**Pseudomonas entomophila serS Serine--tRNA ligase [Q1IBD0]**

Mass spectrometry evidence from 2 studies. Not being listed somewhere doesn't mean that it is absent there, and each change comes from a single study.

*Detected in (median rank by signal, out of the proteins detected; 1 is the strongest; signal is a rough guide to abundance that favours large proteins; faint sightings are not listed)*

cultured cells  no. 240 of 3200 (1 study)

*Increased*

P. entomophila infection (16 h) vs uninfected, in dissected guts of adult male Drosophila melanogaster: quantified only in male 16 h infected (n=5)
P. entomophila infection (16 h) vs uninfected, in dissected guts of adult female Drosophila melanogaster: quantified only in female 16 h infected (n=5)